## Rattus norvegicus Fblim1, Filamin binding LIM protein 1

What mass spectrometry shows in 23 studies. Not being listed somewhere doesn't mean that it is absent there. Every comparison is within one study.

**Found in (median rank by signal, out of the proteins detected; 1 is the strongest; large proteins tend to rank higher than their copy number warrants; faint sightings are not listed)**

heart left ventricle  rank 1100 of 3300 (3 studies, 1100 to 1300)
right ventricle  rank 1700 of 5300 (1 study)
bone marrow mesenchymal stromal cells  rank 2200 of 7300 (1 study)
heart  rank 1800 of 4500 (6 studies, 1300 to 2600)
left ventricle  rank 2000 of 5400 (1 study)
cardiomyocyte-neuron co-culture  rank 1400 of 2500 (1 study)
lung  rank 2700 of 7600 (2 studies, 2100 to 3200)
cardiomyocytes  rank 1900 of 4000 (3 studies, 1800 to 1900)
NR8383 cells  rank 2400 of 6000 (1 study)
right atrium  rank 2500 of 5700 (1 study)
left atrium  rank 2500 of 5600 (1 study)
cardiac fibroblasts  rank 1800 of 2800 (1 study)
INS-1 cells  rank 2800 of 5000 (1 study)
atrial cardiomyocytes  rank 2600 of 4400 (1 study)
submandibular gland  rank 2800 of 4700 (1 study)
INS-1E cells  rank 4200 of 10000 (1 study)
heart primordium  rank 4600 of 7200 (1 study)

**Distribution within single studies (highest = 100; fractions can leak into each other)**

right ventricle 100, left ventricle 63, right atrium 46, left atrium 41
fractions of INS-1E cells: cytoplasm 100, whole 43, nucleus 20

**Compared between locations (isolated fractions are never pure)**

cytoplasm vs total lysate [Rattus norvegicus INS-1E cells]: 1.8x higher (n=3)
nucleus vs total lysate [Rattus norvegicus INS-1E cells]: 2.2x lower (n=3)
right atrium vs right ventricle [heart tissue of rats]: 2.2x lower (n=3)